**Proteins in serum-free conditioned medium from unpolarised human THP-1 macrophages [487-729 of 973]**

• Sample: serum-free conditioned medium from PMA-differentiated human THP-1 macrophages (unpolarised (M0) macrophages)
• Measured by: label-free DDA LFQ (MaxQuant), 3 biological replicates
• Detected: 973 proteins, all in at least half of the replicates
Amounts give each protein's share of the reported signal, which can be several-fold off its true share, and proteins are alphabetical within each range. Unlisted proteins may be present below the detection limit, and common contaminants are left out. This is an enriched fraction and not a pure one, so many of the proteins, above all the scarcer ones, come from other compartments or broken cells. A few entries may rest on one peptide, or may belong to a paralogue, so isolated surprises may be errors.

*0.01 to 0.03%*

| gene | accession | protein | annotated in |
| --- | --- | --- | --- |
| ABCF1 | Q8NE71 | ATP-binding cassette sub-family F member 1 | cytoplasm and nucleus |
| ACAT1 | P24752 | Acetyl-CoA acetyltransferase, mitochondrial | mitochondrion |
| ACTG1 | P63261 | Actin, cytoplasmic 2 | cytoplasm and cytoskeleton |
| ACTL6A | O96019 | Actin-like protein 6A | nucleus |
| ADH5 | P11766 | Alcohol dehydrogenase class-3 | cytoplasm |
| ADK | P55263 | Adenosine kinase | nucleus and cytoplasm |
| ADSL | P30566 | Adenylosuccinate lyase |  |
| AGRN | O00468 | Agrin | secreted and extracellular space |
| AKR1A1 | P14550 | Aldo-keto reductase family 1 member A1 | cytoplasm and cytosol |
| ALCAM | Q13740 | CD166 antigen | cell membrane and cell projection |
| ALDH9A1 | P49189 | 4-trimethylaminobutyraldehyde dehydrogenase | cytoplasm and cytosol |
| ALDOC | P09972 | Fructose-bisphosphate aldolase C |  |
| ALOX5AP | P20292 | Arachidonate 5-lipoxygenase-activating protein | nucleus and endoplasmic reticulum |
| AP2B1 | P63010 | AP-2 complex subunit beta | cell membrane and membrane |
| APBB1IP | Q7Z5R6 | Amyloid beta A4 precursor protein-binding family B member 1-interacting protein | cell membrane and cell projection |
| ARG1 | P05089 | Arginase-1 | cytoplasm and cytoplasmic granule |
| ARHGAP1 | Q07960 | Rho GTPase-activating protein 1 | cytoplasm |
| ATP1B1 | P05026 | Sodium/potassium-transporting ATPase subunit beta-1 | cell membrane and apical cell membrane |
| ATP6V1G1/ATP6V1G2 | O75348 | V-type proton ATPase subunit G 1 | apical cell membrane |
| AZGP1 | P25311 | Zinc-alpha-2-glycoprotein | secreted |
| BPNT1 | O95861 | 3'(2'),5'-bisphosphate nucleotidase 1 |  |
| BSG | P35613 | Basigin | melanosome and cell membrane |
| BUB3 | O43684 | Mitotic checkpoint protein BUB3 | nucleus and chromosome |
| CALM3/CALM2/CALM1 | P0DP25 | Calmodulin-3 | cytoplasm and cytoskeleton |
| CAND1 | Q86VP6 | Cullin-associated NEDD8-dissociated protein 1 | cytoplasm and nucleus |
| CAPNS1 | P04632 | Calpain small subunit 1 | cytoplasm and cell membrane |
| CARS1 | P49589 | Cysteine--tRNA ligase, cytoplasmic | cytoplasm |
| CCAR2 | Q8N163 | Cell cycle and apoptosis regulator protein 2 | nucleus and cytoplasm |
| CDV3 | Q9UKY7 | Protein CDV3 homolog | cytoplasm |
| CNN2 | Q99439 | Calponin-2 |  |
| COL6A1 | P12109 | Collagen alpha-1(VI) chain | secreted and extracellular space |
| COPB1 | P53618 | Coatomer subunit beta | cytoplasm and Golgi |
| COPG1 | Q9Y678 | Coatomer subunit gamma-1 | cytoplasm and Golgi |
| CORO7 | P57737 | Coronin-7 | Golgi and cytoplasmic vesicle |
| CPT2 | P23786 | Carnitine O-palmitoyltransferase 2, mitochondrial | mitochondrion |
| CRABP1 | P29762 | Cellular retinoic acid-binding protein 1 | cytoplasm |
| CS | O75390 | Citrate synthase, mitochondrial | mitochondrion |
| CSE1L | P55060 | Exportin-2 | cytoplasm and nucleus |
| CSK | P41240 | Tyrosine-protein kinase CSK | cytoplasm and cell membrane |
| CTSZ | Q9UBR2 | Cathepsin Z | lysosome |
| CYB5R3 | P00387 | NADH-cytochrome b5 reductase 3 | endoplasmic reticulum and mitochondrion |
| DAD1 | P61803 | Dolichyl-diphosphooligosaccharide--protein glycosyltransferase subunit DAD1 | endoplasmic reticulum |
| DARS1 | P14868 | Aspartate--tRNA ligase, cytoplasmic | cytoplasm and cytosol |
| DBNL | Q9UJU6 | Drebrin-like protein | cytoplasm and cytoskeleton |
| DCPS | Q96C86 | m7GpppX diphosphatase | cytoplasm and nucleus |
| DCTN1 | Q14203 | Dynactin subunit 1 | cytoplasm and cytoskeleton |
| DDB1 | Q16531 | DNA damage-binding protein 1 | cytoplasm and nucleus |
| DDOST | P39656 | Dolichyl-diphosphooligosaccharide--protein glycosyltransferase 48 kDa subunit | endoplasmic reticulum |
| DDT/DDTL | P30046 | D-dopachrome decarboxylase | cytoplasm |
| DDX6 | P26196 | Probable ATP-dependent RNA helicase DDX6 | cytoplasm and p-body |
| DHX15 | O43143 | ATP-dependent RNA helicase DHX15 | nucleus and nucleolus |
| DIAPH1 | O60610 | Protein diaphanous homolog 1 | cell membrane and cell projection |
| ECHS1 | P30084 | Enoyl-CoA hydratase, mitochondrial | mitochondrion |
| EDF1 | O60869 | Endothelial differentiation-related factor 1 | cytoplasm and nucleus |
| EEA1 | Q15075 | Early endosome antigen 1 | cytoplasm and early endosome membrane |
| EFTUD2 | Q15029 | 116 kDa U5 small nuclear ribonucleoprotein component | nucleus |
| EIF1AX/EIF1AY | P47813 | Eukaryotic translation initiation factor 1A, X-chromosomal | cytoplasm |
| EIF2A | Q9BY44 | Eukaryotic translation initiation factor 2A |  |
| EIF2S2 | P20042 | Eukaryotic translation initiation factor 2 subunit 2 | cytoplasm and cytosol |
| EIF3A | Q14152 | Eukaryotic translation initiation factor 3 subunit A | cytoplasm |
| EIF3C/EIF3CL | Q99613 | Eukaryotic translation initiation factor 3 subunit C | cytoplasm |
| EIF3I | Q13347 | Eukaryotic translation initiation factor 3 subunit I | cytoplasm |
| EIF3J | O75822 | Eukaryotic translation initiation factor 3 subunit J | cytoplasm |
| EIF3L | Q9Y262 | Eukaryotic translation initiation factor 3 subunit L | cytoplasm |
| EIF4A3 | P38919 | Eukaryotic initiation factor 4A-III | nucleus and cytoplasm |
| EIF4B | P23588 | Eukaryotic translation initiation factor 4B |  |
| EIF4G1 | Q04637 | Eukaryotic translation initiation factor 4 gamma 1 | cytoplasm and nucleus |
| ELOVL1 | Q9BW60 | Very long chain fatty acid elongase 1 | endoplasmic reticulum |
| ENSA | O43768 | Alpha-endosulfine | cytoplasm |
| ERAP1 | Q9NZ08 | Endoplasmic reticulum aminopeptidase 1 | endoplasmic reticulum |
| ERP29 | P30040 | Endoplasmic reticulum resident protein 29 | endoplasmic reticulum and melanosome |
| ESYT1 | Q9BSJ8 | Extended synaptotagmin-1 | endoplasmic reticulum and cell membrane |
| ETF1 | P62495 | Eukaryotic peptide chain release factor subunit 1 | cytoplasm |
| ETFA | P13804 | Electron transfer flavoprotein subunit alpha, mitochondrial | mitochondrion |
| ETFB | P38117 | Electron transfer flavoprotein subunit beta | mitochondrion |
| ETHE1 | O95571 | Persulfide dioxygenase ETHE1, mitochondrial | cytoplasm and nucleus |
| FASN | P49327 | Fatty acid synthase | cytoplasm and melanosome |
| FEN1 | P39748 | Flap endonuclease 1 | nucleus and nucleolus |
| FHL1 | Q13642 | Four and a half LIM domains protein 1 | cytoplasm and nucleus |
| FLNA | P21333 | Filamin-A | cytoplasm and cell cortex |
| FLNB | O75369 | Filamin-B | cytoplasm and cell cortex |
| FTH1 | P02794 | Ferritin heavy chain | cytoplasm and lysosome |
| G3BP1 | Q13283 | Ras GTPase-activating protein-binding protein 1 | cytoplasm and cytosol |
| GARS1 | P41250 | Glycine--tRNA ligase | cytoplasm and cell projection |
| GBE1 | Q04446 | 1,4-alpha-glucan-branching enzyme |  |
| GDI1 | P31150 | Rab GDP dissociation inhibitor alpha | cytoplasm and Golgi |
| GFUS | Q13630 | GDP-L-fucose synthase |  |
| GNB2/GNB4 | P62879 | Guanine nucleotide-binding protein G(I)/G(S)/G(T) subunit beta-2 | cytoplasm and perinuclear region |
| GNPDA1 | P46926 | Glucosamine-6-phosphate deaminase 1 | cytoplasm |
| GNS | P15586 | N-acetylglucosamine-6-sulfatase | lysosome |
| GOT2 | P00505 | Aspartate aminotransferase, mitochondrial | mitochondrion and cell membrane |
| GSS | P48637 | Glutathione synthetase |  |
| HADHA | P40939 | Trifunctional enzyme subunit alpha, mitochondrial | mitochondrion |
| HADHB | P55084 | Trifunctional enzyme subunit beta, mitochondrial | mitochondrion and endoplasmic reticulum |
| HEXB | P07686 | Beta-hexosaminidase subunit beta | lysosome and cytoplasmic vesicle |
| HNRNPM | P52272 | Heterogeneous nuclear ribonucleoprotein M | nucleus and nucleolus |
| HPRT1 | P00492 | Hypoxanthine-guanine phosphoribosyltransferase | cytoplasm |
| IDH3A | P50213 | Isocitrate dehydrogenase [NAD] subunit alpha, mitochondrial | mitochondrion |
| IDH3B | O43837 | Isocitrate dehydrogenase [NAD] subunit beta, mitochondrial | mitochondrion |
| IFI30 | P13284 | Gamma-interferon-inducible lysosomal thiol reductase | secreted and lysosome |
| IMMT | Q16891 | MICOS complex subunit MIC60 | mitochondrion |
| ISG15 | P05161 | Ubiquitin-like protein ISG15 | cytoplasm and secreted |
| IST1 | P53990 | IST1 homolog | cytoplasmic vesicle and cytoplasm |
| ITGB1 | P05556 | Integrin beta-1 | cell membrane and cell projection |
| IVD | P26440 | Isovaleryl-CoA dehydrogenase, mitochondrial | mitochondrion |
| KARS1 | Q15046 | Lysine--tRNA ligase | cytoplasm and cytosol |
| KIF5B | P33176 | Kinesin-1 heavy chain | cytoplasm and cytoskeleton |
| KTN1 | Q86UP2 | Kinectin | endoplasmic reticulum |
| LGALS3BP | Q08380 | Galectin-3-binding protein | secreted and extracellular space |
| LIMS1 | P48059 | LIM and senescent cell antigen-like-containing domain protein 1 | cell junction and focal adhesion |
| LMNB2 | Q03252 | Lamin-B2 | nucleus |
| LRPPRC | P42704 | Leucine-rich PPR motif-containing protein, mitochondrial | mitochondrion and nucleus |
| LRRC59 | Q96AG4 | Leucine-rich repeat-containing protein 59 | microsome membrane and endoplasmic reticulum |
| LTA4H | P09960 | Leukotriene A-4 hydrolase | cytoplasm |
| LUC7L2/FMC1/LUC7L | Q9Y383 | Putative RNA-binding protein Luc7-like 2 | nucleus and nucleoplasm |
| MAP2K1 | Q02750 | Dual specificity mitogen-activated protein kinase kinase 1 | cytoplasm and cytoskeleton |
| MATR3 | P43243 | Matrin-3 | nucleus |
| MB | P02144 | Myoglobin | cytoplasm and sarcoplasm |
| MCM3 | P25205 | DNA replication licensing factor MCM3 | nucleus and chromosome |
| MLEC | Q14165 | Malectin | endoplasmic reticulum |
| MT-CO2 | P00403 | Cytochrome c oxidase subunit 2 | mitochondrion |
| MTA2 | O94776 | Metastasis-associated protein MTA2 | nucleus |
| MTHFD1 | P11586 | C-1-tetrahydrofolate synthase, cytoplasmic | cytoplasm |
| MYCBP | Q99417 | c-Myc-binding protein | cytoplasm and nucleus |
| MYO1E | Q12965 | Unconventional myosin-Ie | cytoplasm and cytoskeleton |
| NACA | E9PAV3 | Nascent polypeptide-associated complex subunit alpha, muscle-specific form | cytoplasm and nucleus |
| NAPA | P54920 | Alpha-soluble NSF attachment protein | cell membrane |
| NASP | P49321 | Nuclear autoantigenic sperm protein | cytoplasm and nucleus |
| NCAM1 | P13591 | Neural cell adhesion molecule 1 | cell membrane and secreted |
| NIBAN1 | Q9BZQ8 | Protein Niban 1 | cytoplasm and membrane |
| NNT | Q13423 | NAD(P) transhydrogenase, mitochondrial | mitochondrion |
| NOP56 | O00567 | Nucleolar protein 56 | nucleus and nucleolus |
| NOP58 | Q9Y2X3 | Nucleolar protein 58 | nucleus and nucleolus |
| NPEPPS/NPEPPSL1 | P55786 | Puromycin-sensitive aminopeptidase | cytoplasm and cytosol |
| NUDT21 | O43809 | Cleavage and polyadenylation specificity factor subunit 5 | nucleus and cytoplasm |
| NUMA1 | Q14980 | Nuclear mitotic apparatus protein 1 | nucleus and nucleoplasm |
| OXCT1 | P55809 | Succinyl-CoA:3-ketoacid coenzyme A transferase 1, mitochondrial | mitochondrion |
| P3H1 | Q32P28 | Prolyl 3-hydroxylase 1 | endoplasmic reticulum and secreted |
| PABPC1 | P11940 | Polyadenylate-binding protein 1 | cytoplasm and stress granule |
| PAICS | P22234 | Bifunctional phosphoribosylaminoimidazole carboxylase/phosphoribosylaminoimidazole succinocarboxamide synthetase |  |
| PECAM1 | P16284 | Platelet endothelial cell adhesion molecule | cell membrane and membrane raft |
| PFKP | Q01813 | ATP-dependent 6-phosphofructokinase, platelet type | cytoplasm |
| PGM1 | P36871 | Phosphoglucomutase-1 | cytoplasm |
| PHB1 | P35232 | Prohibitin 1 | mitochondrion and nucleus |
| PIK3R1 | P27986 | Phosphatidylinositol 3-kinase regulatory subunit alpha |  |
| PLEC | Q15149 | Plectin | cytoplasm and cytoskeleton |
| PLIN3 | O60664 | Perilipin-3 | lipid droplet and endosome membrane |
| PLPBP | O94903 | Pyridoxal phosphate homeostasis protein |  |
| PPCS | Q9HAB8 | Phosphopantothenate--cysteine ligase |  |
| PPIL1 | Q9Y3C6 | Peptidyl-prolyl cis-trans isomerase-like 1 | nucleus |
| PPP2R2A | P63151 | Serine/threonine-protein phosphatase 2A 55 kDa regulatory subunit B alpha isoform |  |
| PPP3CA | Q08209 | Protein phosphatase 3 catalytic subunit alpha | cytoplasm and cell membrane |
| PRDX5 | P30044 | Peroxiredoxin-5, mitochondrial | mitochondrion and cytoplasm |
| PRKDC | P78527 | DNA-dependent protein kinase catalytic subunit | nucleus and nucleolus |
| PRMT1 | Q99873 | Protein arginine N-methyltransferase 1 | nucleus and nucleoplasm |
| PRMT5 | O14744 | Protein arginine N-methyltransferase 5 | cytoplasm and nucleus |
| PSMB5 | P28074 | Proteasome subunit beta type-5 | cytoplasm and nucleus |
| PSMC2 | P35998 | 26S proteasome regulatory subunit 7 | cytoplasm |
| PSMD1 | Q99460 | 26S proteasome non-ATPase regulatory subunit 1 |  |
| PSMD13 | Q9UNM6 | 26S proteasome non-ATPase regulatory subunit 13 |  |
| PSMD3 | O43242 | 26S proteasome non-ATPase regulatory subunit 3 |  |
| PSMD6 | Q15008 | 26S proteasome non-ATPase regulatory subunit 6 |  |
| PSMD7 | P51665 | 26S proteasome non-ATPase regulatory subunit 7 |  |
| PSMD8 | P48556 | 26S proteasome non-ATPase regulatory subunit 8 |  |
| PTER | Q96BW5 | N-acetyltaurine hydrolase | cytoplasm and cytosol |
| PTK2B | Q14289 | Protein-tyrosine kinase 2-beta | cytoplasm and perinuclear region |
| PTMA | P06454 | Prothymosin alpha | nucleus |
| PURB | Q96QR8 | Transcriptional regulator protein Pur-beta | nucleus |
| PYGB | P11216 | Glycogen phosphorylase, brain form |  |
| QARS1 | P47897 | Glutamine--tRNA ligase | cytoplasm and cytosol |
| RAB14 | P61106 | Ras-related protein Rab-14 | recycling endosome and early endosome membrane |
| RAD23B | P54727 | UV excision repair protein RAD23 homolog B | nucleus and cytoplasm |
| RANBP1 | P43487 | Ran-specific GTPase-activating protein |  |
| RARS1 | P54136 | Arginine--tRNA ligase, cytoplasmic | cytoplasm and cytosol |
| RBBP4 | Q09028 | Histone-binding protein RBBP4 | nucleus and chromosome |
| RHOG | P84095 | Rho-related GTP-binding protein RhoG | cell membrane |
| RNPEP | Q9H4A4 | Aminopeptidase B | secreted |
| RPL21 | P46778 | Large ribosomal subunit protein eL21 | cytoplasm and cytosol |
| RPL23 | P62829 | Large ribosomal subunit protein uL14 | cytoplasm |
| RPL23A | P62750 | Large ribosomal subunit protein uL23 | cytoplasm and nucleus |
| RPL24 | P83731 | Large ribosomal subunit protein eL24 | cytoplasm |
| RPN2 | P04844 | Dolichyl-diphosphooligosaccharide--protein glycosyltransferase subunit 2 | endoplasmic reticulum |
| RPS13 | P62277 | Small ribosomal subunit protein uS15 | cytoplasm and nucleus |
| RPS17 | P08708 | Small ribosomal subunit protein eS17 | cytoplasm and nucleus |
| RPS6 | P62753 | Small ribosomal subunit protein eS6 | cytoplasm and nucleus |
| RRBP1 | Q9P2E9 | Ribosome-binding protein 1 | endoplasmic reticulum |
| RSU1 | Q15404 | Ras suppressor protein 1 |  |
| RUVBL1 | Q9Y265 | RuvB-like 1 | nucleus and nucleoplasm |
| RUVBL2 | Q9Y230 | RuvB-like 2 | nucleus and nucleoplasm |
| SARNP | P82979 | SAP domain-containing ribonucleoprotein | nucleus |
| SCAMP2 | O15127 | Secretory carrier-associated membrane protein 2 | Golgi and recycling endosome membrane |
| SDC2 | P34741 | Syndecan-2 | membrane |
| SDF4 | Q9BRK5 | 45 kDa calcium-binding protein | Golgi and cytoplasm |
| SEC13 | P55735 | Protein SEC13 homolog | cytoplasmic vesicle and copii-coated vesicle membrane |
| SEC31A | O94979 | Protein transport protein Sec31A | cytoplasm and cytoplasmic vesicle |
| SEPTIN2 | Q15019 | Septin-2 | cytoplasm and cytoskeleton |
| SEPTIN7 | Q16181 | Septin-7 | cytoplasm and chromosome |
| SERPINB1 | P30740 | Leukocyte elastase inhibitor | secreted and cytoplasm |
| SF1 | Q15637 | Splicing factor 1 | nucleus |
| SH3KBP1 | Q96B97 | SH3 domain-containing kinase-binding protein 1 | cytoplasm and cytoskeleton |
| SIAE | Q9HAT2 | Sialate O-acetylesterase | lysosome and cytoplasm |
| SIRPA/SIRPB1 | P78324 | Tyrosine-protein phosphatase non-receptor type substrate 1 | membrane |
| SLC16A3 | O15427 | Monocarboxylate transporter 4 | cell membrane and basolateral cell membrane |
| SLC25A24 | Q6NUK1 | Mitochondrial adenyl nucleotide antiporter SLC25A24 | mitochondrion |
| SLC3A2 | P08195 | Amino acid transporter heavy chain SLC3A2 | apical cell membrane and cell membrane |
| SNRPD1 | P62314 | Small nuclear ribonucleoprotein Sm D1 | cytoplasm and cytosol |
| SNU13 | P55769 | NHP2-like protein 1 | nucleus and nucleolus |
| SNX2 | O60749 | Sorting nexin-2 | early endosome membrane and cell projection |
| SPTAN1 | Q13813 | Spectrin alpha chain, non-erythrocytic 1 | cytoplasm and cytoskeleton |
| SPTBN1 | Q01082 | Spectrin beta chain, non-erythrocytic 1 | cytoplasm and cytoskeleton |
| SRP68 | Q9UHB9 | Signal recognition particle subunit SRP68 | cytoplasm and nucleus |
| SRRT | Q9BXP5 | Serrate RNA effector molecule homolog | nucleus and nucleoplasm |
| SRSF3 | P84103 | Serine/arginine-rich splicing factor 3 | nucleus and cytoplasm |
| STOM | P27105 | Stomatin | cell membrane and cytoplasm |
| SUCLG1 | P53597 | Succinate--CoA ligase [ADP/GDP-forming] subunit alpha, mitochondrial | mitochondrion |
| SUGT1 | Q9Y2Z0 | Protein SGT1 homolog | cytoplasm and nucleus |
| SUPT16H | Q9Y5B9 | FACT complex subunit SPT16 | nucleus and chromosome |
| SWAP70 | Q9UH65 | Switch-associated protein 70 | cytoplasm and cell membrane |
| SYNCRIP | O60506 | Heterogeneous nuclear ribonucleoprotein Q | cytoplasm and microsome |
| TES | Q9UGI8 | Testin | cytoplasm and cell junction |
| TFRC | P02786 | Transferrin receptor protein 1 | cell membrane and melanosome |
| THRAP3 | Q9Y2W1 | Thyroid hormone receptor-associated protein 3 | nucleus and nucleoplasm |
| TIPRL | O75663 | TIP41-like protein | cytoplasm |
| TPD52L2 | O43399 | Tumor protein D54 |  |
| TPP1 | O14773 | Tripeptidyl-peptidase 1 | lysosome and melanosome |
| TSN | Q15631 | Translin | cytoplasm and nucleus |
| TUBA4A | P68366 | Tubulin alpha-4A chain | cytoplasm and cytoskeleton |
| TUBB6 | Q9BUF5 | Tubulin beta-6 chain | cytoplasm and cytoskeleton |
| TXNL1 | O43396 | Thioredoxin-like protein 1 | cytoplasm and nucleus |
| UBLCP1 | Q8WVY7 | Ubiquitin-like domain-containing CTD phosphatase 1 | nucleus |
| UPP1 | Q16831 | Uridine phosphorylase 1 |  |
| UQCRB | P14927 | Cytochrome b-c1 complex subunit 7 | mitochondrion |
| UQCRC1 | P31930 | Cytochrome b-c1 complex subunit 1, mitochondrial | mitochondrion |
| USO1 | O60763 | General vesicular transport factor p115 | cytoplasm and cytosol |
| USP14 | P54578 | Ubiquitin carboxyl-terminal hydrolase 14 | cytoplasm and cell membrane |
| VAPA | Q9P0L0 | Vesicle-associated membrane protein-associated protein A | endoplasmic reticulum and cell membrane |
| VDAC3 | Q9Y277 | Non-selective voltage-gated ion channel VDAC3 | mitochondrion and membrane |
| VPS26B | Q4G0F5 | Vacuolar protein sorting-associated protein 26B | cytoplasm and membrane |
| VPS29 | Q9UBQ0 | Vacuolar protein sorting-associated protein 29 | cytoplasm and membrane |
| VPS35 | Q96QK1 | Vacuolar protein sorting-associated protein 35 | cytoplasm and membrane |
| WARS1 | P23381 | Tryptophan--tRNA ligase, cytoplasmic | cytoplasm |
| XRCC5 | P13010 | X-ray repair cross-complementing protein 5 | nucleus and nucleolus |
| YARS1 | P54577 | Tyrosine--tRNA ligase, cytoplasmic | cytoplasm and nucleus |